Title: pole (DNA polymerase epsilon catalytic subunit), Danio rerio

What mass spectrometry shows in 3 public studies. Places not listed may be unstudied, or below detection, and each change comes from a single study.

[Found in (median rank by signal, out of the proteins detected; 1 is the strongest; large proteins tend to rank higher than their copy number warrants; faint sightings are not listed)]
- embryo [#1200 of 3800 (1 study)]
- PAC2 cells [#1500 of 6400 (1 study)]
- larval trunk [#4700 of 6800 (1 study)]

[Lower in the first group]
- day 14 (stationary phase) vs day 8 (exponential phase) — zebrafish PAC2 embryonic cell line cultured cells — 2.6x (n=4)
- day 28 (late stationary phase) vs day 4 (early exponential phase) — zebrafish PAC2 embryonic cell line cultured cells — 5x (n=3)
- day 18 (early stationary phase) vs day 7 (mid-exponential phase) — zebrafish PAC2 embryonic cell line cultured cells — 4.5x (n=3)